**ERLIN2 – ER lipid raft associated 2 in Equus caballus**

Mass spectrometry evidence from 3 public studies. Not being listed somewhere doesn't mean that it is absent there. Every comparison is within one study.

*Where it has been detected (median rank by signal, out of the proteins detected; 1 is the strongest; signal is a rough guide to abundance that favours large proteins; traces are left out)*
- right ventricle: no. 910 of 4600 (1 study)
- left ventricle: no. 930 of 4500 (1 study)
- right atrium: no. 1000 of 4800 (1 study)
- common digital extensor tendon: no. 930 of 3800 (1 study)
- left atrium: no. 1100 of 4500 (1 study)
- superficial digital flexor tendon: no. 1100 of 4600 (1 study)
- deep digital flexor tendon: no. 1000 of 3900 (1 study)
- articular cartilage: no. 1700 of 3000 (1 study)